# Gallus gallus Store-operated calcium entry-associated regulatory factor (SARAF)

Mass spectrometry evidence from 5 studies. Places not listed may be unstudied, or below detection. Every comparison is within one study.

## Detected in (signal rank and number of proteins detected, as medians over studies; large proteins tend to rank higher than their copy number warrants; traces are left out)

liver | no. 2600 of 5300 (1 study)
bursa of Fabricius (Gallus gallus with Reticuloendotheliosis virus) | no. 3400 of 5600 (1 study)
DT40 cells | no. 3700 of 6100 (1 study)

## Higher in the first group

day 15 vs day 1 of chondrogenic culture, in chondrogenic micromass cultures from chicken embryonic limb bud chondroprogenitor cells: 2.4× (n=3)
day 6 vs day 1 of chondrogenic culture, in chondrogenic micromass cultures from chicken embryonic limb bud chondroprogenitor cells: 2.9× (n=3)

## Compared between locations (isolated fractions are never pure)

migrasomes (collagen) vs cell body, in Gallus gallus embryo cells: 3.4× higher (n=3)